== CLNS1A, Chloride nucleotide-sensitive channel 1A, Chlorocebus sabaeus ==

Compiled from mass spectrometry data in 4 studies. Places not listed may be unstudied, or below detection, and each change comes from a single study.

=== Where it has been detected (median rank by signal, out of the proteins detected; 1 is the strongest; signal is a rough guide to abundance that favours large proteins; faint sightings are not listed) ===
- COS-7 cells — no. 1400 of 7900 (1 study)
- Vero E6 cells — no. 2300 of 6100 (1 study)
- Vero E6 cells (Chlorocebus sabaeus with Severe acute respiratory syndrome coronavirus 2) — no. 2200 of 4400 (3 studies, 1200 to 2300)